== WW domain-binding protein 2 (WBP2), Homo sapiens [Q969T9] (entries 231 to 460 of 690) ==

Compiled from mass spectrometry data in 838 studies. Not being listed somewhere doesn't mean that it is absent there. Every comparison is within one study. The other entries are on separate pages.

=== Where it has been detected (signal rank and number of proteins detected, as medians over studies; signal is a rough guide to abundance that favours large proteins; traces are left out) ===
ovarian tumor; no. 2800 of 8100 (2 studies, 2400 to 3100)
macrophages; no. 1900 of 3900 (1 study)
naive T cells; no. 2300 of 5400 (1 study)
retinal pigment epithelium; no. 2600 of 7100 (1 study)
SK-N-SH cells (Homo sapiens with West Nile virus); no. 1700 of 3200 (1 study)
Panc 10.05 cells; no. 2300 of 5500 (1 study)
liver metastasis; no. 2600 of 7000 (1 study)
esophagus; no. 2100 of 4600 (4 studies, 1100 to 3600)
U2OS cells; no. 2500 of 6700 (11 studies, middle half 1700 to 3400)
mature monocyte-derived dendritic cells (Homo sapiens with human herpesvirus 1); no. 1900 of 3800 (1 study)
BE(2)-C cells; no. 2700 of 7400 (1 study)
brain organoids (Homo sapiens with Oropouche virus); no. 2300 of 5200 (1 study)
T cells; no. 1800 of 3300 (4 studies, 1300 to 2100)
pheochromocytoma cells; no. 1900 of 3600 (1 study)
epithelium overlying fibroblastic foci; no. 1600 of 2500 (1 study)
organotypic epidermis; no. 2600 of 6700 (1 study)
SK-N-SH cells (Homo sapiens with Japanese encephalitis virus); no. 1800 of 3200 (1 study)
iPSC-derived endothelial cells; no. 2600 of 6700 (1 study)
A549 cells (Homo sapiens with Severe acute respiratory syndrome coronavirus 2); no. 2500 of 6000 (2 studies, 2000 to 2900)
fibroblasts (Homo sapiens with human cytomegalovirus); no. 2600 of 6600 (1 study)
OECM-1 cells; no. 2600 of 6700 (1 study)
cardiac organoids; no. 2300 of 5200 (2 studies, 2300 to 2400)
HUVEC; no. 2800 of 7500 (4 studies, 2100 to 3800)
skin mast cells; no. 1700 of 2900 (1 study)
RC-K8 cells; no. 2800 of 7800 (1 study)
differentiated neurons; no. 1800 of 3200 (1 study)
UMRC-2 cells; no. 1600 of 2400 (1 study)
NCI-H660 cells; no. 3100 of 9500 (1 study)
adipose tissue mast cells; no. 1800 of 3000 (1 study)
pancreas; no. 2600 of 6200 (3 studies, 2500 to 3100)
primary hepatocytes; no. 2400 of 5400 (2 studies)
ABC-1 cells; no. 1900 of 3300 (1 study)
HFFF-TERT fibroblasts (Homo sapiens with human cytomegalovirus); no. 2500 of 5800 (1 study)
dermal microvascular endothelial cells; no. 2700 of 6700 (2 studies, 2000 to 3400)
SK-HEP-1 cells; no. 2000 of 3600 (1 study)
T24 cells; no. 2900 of 7700 (2 studies, 1900 to 3900)
pancreatic neuroendocrine neoplasm; no. 2700 of 7000 (1 study)
cultured cancer cells; no. 3000 of 8300 (1 study)
DU145 cells; no. 2600 of 6200 (2 studies, 1700 to 3500)
breast tumor; no. 2400 of 5400 (2 studies, 1100 to 3800)
WM239A cells; no. 2800 of 7200 (1 study)
skeletal muscle; no. 1800 of 3000 (3 studies, 1700 to 2400)
RPTEC/TERT1 cells; no. 2100 of 4000 (1 study)
stem cell-derived cerebral organoids; no. 2500 of 5600 (1 study)
diffuse intrinsic pontine glioma cells; no. 1900 of 3300 (1 study)
iPSC-derived astrocytes (Homo sapiens with JC polyomavirus); no. 2900 of 7600 (1 study)
liver sinusoidal endothelial cells; no. 2800 of 6800 (1 study)
WM-266-4 cells; no. 1700 of 2500 (1 study)
hepatocytes; no. 2200 of 4100 (3 studies, 1600 to 2700)
imBMEP-A cells; no. 2000 of 3500 (1 study)
transplanted colon organoids; no. 2300 of 4700 (1 study)
temporal lobe; no. 2100 of 3800 (1 study)
HT-1080 cells; no. 2800 of 6600 (4 studies, 1200 to 4000)
bronchial epithelial cells (Homo sapiens with Severe acute respiratory syndrome coronavirus 2); no. 2500 of 5400 (1 study)
mammary epithelial and breast cancer cell lines; no. 2200 of 4300 (1 study)
temporal cortex; no. 2400 of 4800 (2 studies, 1800 to 2900)
pancreatic cancer cells; no. 2700 of 6300 (3 studies, 2100 to 2900)
BLM cells; no. 3000 of 7700 (1 study)
HCT116 cells; no. 2800 of 6500 (20 studies, middle half 2500 to 3500)
head and neck squamous cell carcinoma tumor; no. 3300 of 9200 (1 study)
A549-hACE2 cells; no. 2800 of 6700 (1 study)
143B cells; no. 2300 of 4500 (1 study)
cortical organoids; no. 2400 of 4900 (3 studies, 2300 to 2600)
induced regulatory T cells; no. 2000 of 3500 (1 study)
endothelial colony forming cells; no. 3200 of 8300 (1 study)
MIA PaCa-2 cells; no. 2800 of 6400 (6 studies, 1500 to 3600)
right ventricle myocardium; no. 1800 of 2600 (1 study)
hepatic stellate cells; no. 2800 of 6400 (1 study)
trophectoderm-like cells; no. 3300 of 8600 (1 study)
mobilized peripheral blood CD34+ cells; no. 3200 of 8300 (1 study)
Caco-2 cells; no. 2900 of 6800 (3 studies, 1900 to 5200)
HPNE cells; no. 2500 of 4900 (1 study)
breast; no. 2700 of 5900 (3 studies, 1400 to 3700)
colon; no. 2400 of 4600 (4 studies, 650 to 3100)
cancer-associated fibroblasts; no. 2900 of 6700 (2 studies, 2100 to 3700)
blood outgrowth endothelial cells; no. 3200 of 8300 (1 study)
SW620 cells; no. 2900 of 6800 (3 studies, 2200 to 3200)
honeycomb cyst airway; no. 2100 of 3500 (1 study)
dermal lymphatic endothelial cells; no. 2400 of 4600 (1 study)
hTERT RPE-1 cells; no. 3200 of 7800 (2 studies, 1700 to 4600)
leukemic stem/progenitor cells; no. 3200 of 7800 (1 study)
RKO cells; no. 3000 of 7000 (5 studies, 2100 to 4900)
colon organoids; no. 3100 of 7500 (1 study)
AML cells; no. 2900 of 6300 (2 studies, 2300 to 3500)
HepG2 cells; no. 3100 of 7300 (9 studies, middle half 2800 to 3900)
A375R cells; no. 2700 of 5600 (1 study)
OCI-AML2 cells; no. 2600 of 5200 (2 studies, 1400 to 3900)
circulating osteoprogenitor cells; no. 1900 of 2900 (1 study)
SK-MEL-28 cells; no. 3800 of 11000 (1 study)
enteroids; no. 2900 of 6300 (1 study)
iPSC-derived cardiomyocytes; no. 2900 of 6300 (4 studies, 1600 to 4100)
A2780 cells; no. 3200 of 7300 (3 studies, 1800 to 5100)
KURAMOCHI cells; no. 2600 of 5100 (1 study)
induced pluripotent stem cells; no. 3300 of 7800 (9 studies, middle half 2400 to 3500)
keratinocytes; no. 2400 of 4400 (2 studies, 1500 to 3400)
low-grade serous ovarian carcinoma cell lines; no. 2700 of 5500 (1 study)
A549-hACE2 cells (Homo sapiens with Severe acute respiratory syndrome coronavirus 2); no. 3000 of 6700 (1 study)
liver; no. 2700 of 5100 (11 studies, middle half 2300 to 3000)
skin-derived mast cells; no. 2400 of 4100 (1 study)
pancreatic tumor; no. 3400 of 8200 (2 studies)
iPSC-derived astrocytes; no. 3100 of 6900 (3 studies, 1700 to 3700)
MM6 cells; no. 2900 of 5900 (1 study)
patient-derived glioblastoma cells; no. 2400 of 4100 (1 study)
MM.1S cells; no. 3100 of 6800 (5 studies, 2000 to 3500)
pleura; no. 2800 of 5500 (1 study)
1321N1 cells; no. 3900 of 11000 (1 study)
activated CD4+ T cells; no. 2200 of 3400 (1 study)
HFFF-TERT fibroblasts (Homo sapiens with Vaccinia virus); no. 3100 of 6900 (2 studies, 1900 to 4400)
hepatocyte spheroids; no. 2300 of 3700 (1 study)
ovarian carcinoma; no. 2500 of 4400 (1 study)
colon mucosa; no. 2500 of 4200 (1 study)
bronchial epithelial cells (Homo sapiens with Severe acute respiratory syndrome-related coronavirus); no. 2800 of 5400 (1 study)
carotid atherosclerotic plaque; no. 2500 of 4400 (1 study)
COR-L24 cells; no. 3500 of 8500 (1 study)
Burkitt lymphoma tumor; no. 2600 of 4900 (1 study)
HFFF-TERT fibroblasts; no. 3200 of 6900 (2 studies, 1900 to 4400)
SW1463 cells; no. 3500 of 8600 (1 study)
colorectal adenoma; no. 2700 of 5200 (2 studies, 1900 to 3600)
A549 cells (Homo sapiens with Influenza B virus); no. 2800 of 5300 (1 study)
RCC4 cells; no. 3100 of 6300 (1 study)
skin fibroblasts; no. 3300 of 7300 (2 studies, 2200 to 4400)
iPSC-derived cortical neurons; no. 2900 of 5500 (2 studies, 2800 to 2900)
SK-OV-3 cells; no. 2700 of 4900 (2 studies, 2000 to 3400)
cerebral organoids; no. 3200 of 6800 (5 studies, 2300 to 4400)
neural stem cells; no. 3600 of 8400 (2 studies, 2700 to 4500)
PL-21 cells; no. 3000 of 5700 (1 study)
ChiPS4 cells; no. 2400 of 3900 (1 study)
OVCAR-8 cells; no. 3100 of 6300 (2 studies, 3100 to 3200)
HAP1 cells; no. 3400 of 7200 (8 studies, middle half 2800 to 3900)
KM12SM cells; no. 3200 of 6700 (1 study)
limbal epithelial stem cells; no. 2500 of 4100 (1 study)
EBC-1 cells; no. 3300 of 7100 (1 study)
kidney cortex; no. 3100 of 6200 (1 study)
ARPE-19 cells; no. 3200 of 6600 (2 studies, 840 to 5600)
LM3 cells; no. 2900 of 5300 (1 study)
bone marrow mesenchymal stem cells; no. 3400 of 7100 (1 study)
Mono-Mac-6 cells; no. 3100 of 6000 (1 study)
Caco-2 cells (Homo sapiens with Severe acute respiratory syndrome coronavirus 2); no. 2900 of 5200 (1 study)
OCI-Ly1 cells; no. 3600 of 7900 (1 study)
SEM cells; no. 3600 of 8100 (1 study)
soleus muscle; no. 2700 of 4700 (2 studies, 2300 to 3200)
kidney tubules; no. 2800 of 5000 (1 study)
iPSC-derived myoblasts; no. 3100 of 5700 (1 study)
MCF7 and T47D cells; no. 3500 of 7400 (1 study)
Huh7 cells (Homo sapiens with SARS coronavirus); no. 3300 of 6500 (1 study)
nasal epithelium ALI culture; no. 2700 of 4300 (1 study)
osteosarcoma cells; no. 3500 of 7100 (1 study)
PSN1 cells; no. 3900 of 8900 (1 study)
coronary artery endothelial cells; no. 2900 of 4800 (2 studies, 2700 to 3100)
iPSC-derived neural cells; no. 3800 of 8300 (1 study)
nasal epithelium ALI culture (Homo sapiens with Severe acute respiratory syndrome coronavirus 2); no. 2800 of 4300 (1 study)
exocrine pancreas parenchyma; no. 3200 of 5900 (1 study)
KMS-34 cells; no. 2900 of 4700 (1 study)
astrocytes; no. 2700 of 4000 (2 studies, 1600 to 3700)
Capan-2 cells; no. 3000 of 4900 (1 study)
A1847 cells; no. 2800 of 4400 (1 study)
bone marrow plasma cells; no. 3300 of 5900 (1 study)
MCF10A cells; no. 3600 of 7300 (4 studies, 2900 to 4700)
SUM159PT cells; no. 3300 of 6000 (4 studies, 1800 to 4500)
LGG275 astrocytoma cells; no. 3100 of 5300 (1 study)
HEL92.1.7 cells; no. 3300 of 5800 (1 study)
HPAF-II cells; no. 3000 of 4900 (1 study)
DKFZ-BT66 cells; no. 3200 of 5700 (1 study)
bronchial epithelial cells; no. 3200 of 5500 (1 study)
Huh7 cells; no. 3700 of 7400 (7 studies, 1600 to 5000)
MRC-5 cells (Homo sapiens with Simian adenovirus Y25 with Severe acute respiratory syndrome coronavirus 2); no. 3300 of 5900 (1 study)
IGROV1 cells; no. 3100 of 5200 (1 study)
GP2d cells; no. 3400 of 6200 (1 study)
testis; no. 3300 of 5700 (1 study)
synovial membrane; no. 3600 of 7000 (1 study)
UT-7 cells; no. 3300 of 5900 (1 study)
SK-N-SH cells (Homo sapiens with Severe acute respiratory syndrome coronavirus 2); no. 3000 of 4600 (1 study)
THP-1 cells (Homo sapiens with Semliki Forest virus); no. 3100 of 4900 (1 study)
mesangial cells; no. 3600 of 6800 (1 study)
KM12C cells; no. 3600 of 6800 (1 study)
embryonic stem cells; no. 3700 of 7200 (5 studies, 1600 to 3800)
intermediate monocytes; no. 2800 of 4100 (1 study)
neural progenitor cells; no. 3700 of 7300 (3 studies, 1900 to 4700)
Ewing sarcoma xenograft tumors (Homo sapiens with Mus musculus); no. 3300 of 5600 (1 study)
MRC-5 cells; no. 3400 of 5900 (1 study)
HMC3 cells; no. 4000 of 8100 (2 studies, 3400 to 4500)
pancreatic stroma; no. 3200 of 5300 (1 study)
SET-2 cells; no. 3400 of 5900 (1 study)
HFFF-TERT fibroblasts (Homo sapiens with Human betaherpesvirus 5); no. 3900 of 7800 (1 study)
sperm; no. 3100 of 5000 (2 studies, 3100 to 3200)
NCI-H2030 cells; no. 3300 of 5600 (2 studies, 3300 to 3400)
KM12 cells; no. 2900 of 4300 (1 study)
HaCaT cells; no. 4200 of 9000 (2 studies, 3800 to 4700)
AGS cells; no. 3200 of 5300 (3 studies, 2200 to 4500)
fibroblasts; no. 3800 of 7000 (4 studies, 2700 to 4600)
TT cells; no. 4100 of 8100 (1 study)
ERα-CALUX cells; no. 3100 of 4700 (1 study)
bile duct; no. 3100 of 4600 (1 study)
bladder cancer cell lines; no. 3200 of 4900 (1 study)
SK-N-BE(2) cells (Homo sapiens with Human alphaherpesvirus 3); no. 3400 of 5600 (1 study)
SNU-423 cells; no. 3700 of 6600 (1 study)
A549 cells (Homo sapiens with Simian adenovirus Y25 with Severe acute respiratory syndrome coronavirus 2); no. 3700 of 6400 (1 study)
HT-29 cells; no. 4400 of 9100 (3 studies, 3700 to 5100)
LM2 cells; no. 4000 of 7400 (1 study)
TEX cells; no. 3900 of 6800 (1 study)
RS4;11 cells; no. 3600 of 5800 (1 study)
LS180 cells; no. 4900 of 11000 (1 study)
mesenchymal stem cells; no. 3800 of 6300 (1 study)
K029A cells; no. 3900 of 6600 (1 study)
MOLT-4 cells; no. 3700 of 6100 (1 study)
germinal vesicle oocytes; no. 3700 of 6000 (1 study)
D283 Med cells; no. 4700 of 9600 (1 study)
SIG-M5 cells; no. 3700 of 5800 (1 study)
293T cells (Homo sapiens with Severe acute respiratory syndrome coronavirus 2); no. 4200 of 7600 (1 study)
293T cells; no. 4200 of 7600 (1 study)
Huh7 cells (Homo sapiens with MERS coronavirus); no. 4000 of 6900 (1 study)
A673 cells; no. 3900 of 6300 (1 study)
astrocytes (Homo sapiens with Severe acute respiratory syndrome coronavirus 2); no. 3700 of 5600 (1 study)
cancer cell lines; no. 4000 of 6600 (1 study)
HFFF2 cells (Homo sapiens with Human betaherpesvirus 5); no. 4100 of 6800 (1 study)
tumor pericytes; no. 3700 of 5600 (1 study)
EOL-1 cells; no. 3800 of 5900 (1 study)
craniopharyngioma; no. 3600 of 5300 (1 study)
cervical squamous cell carcinoma cells; no. 3900 of 6300 (1 study)
JeKo-1 cells; no. 3700 of 5500 (1 study)
metastatic pancreatic ductal adenocarcinoma tumor; no. 4100 of 7000 (1 study)
astrocytes (Homo sapiens with Human immunodeficiency virus 1 with Severe acute respiratory syndrome coronavirus 2); no. 3700 of 5600 (1 study)
kidney tubular epithelial cells; no. 4800 of 9200 (1 study)
Hep3B2.1-7 cells; no. 4100 of 6600 (1 study)
AsPC-1 cells; no. 4100 of 6700 (1 study)
embryoid bodies; no. 4300 of 7200 (1 study)
gastric cancer cell lines; no. 4400 of 7500 (1 study)
SNU-C5 cells; no. 4500 of 8000 (1 study)
HPAC cells; no. 4000 of 6100 (1 study)
iPSC-derived neuronal cells; no. 4500 of 7600 (1 study)